Hspa13, Heat shock 70 kDa protein 13, Mesocricetus auratus

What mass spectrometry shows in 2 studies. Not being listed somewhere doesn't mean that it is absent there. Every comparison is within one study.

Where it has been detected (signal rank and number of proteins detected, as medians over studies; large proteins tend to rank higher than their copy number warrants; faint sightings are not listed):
* BHK-21 cells | rank 1700 of 7000 (1 study)
* inferior colliculus | rank 2900 of 5000 (1 study)

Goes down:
* 4 °C cold exposure vs 37 °C [hamster BHK-21 fibroblast cells]: 1.3× (n=4)